LOC100799779 26S proteasome non-ATPase regulatory subunit 2 homolog, Glycine max [I1KEY6]

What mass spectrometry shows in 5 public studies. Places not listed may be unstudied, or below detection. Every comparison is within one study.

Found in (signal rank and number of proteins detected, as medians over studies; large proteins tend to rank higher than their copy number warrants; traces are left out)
* radicle [rank 320 of 3100 (1 study)]
* seed [rank 510 of 3500 (1 study)]
* alternative protein food [rank 690 of 4300 (1 study)]
* root [rank 1400 of 5500 (1 study)]
* leaf [rank 3100 of 7200 (1 study)]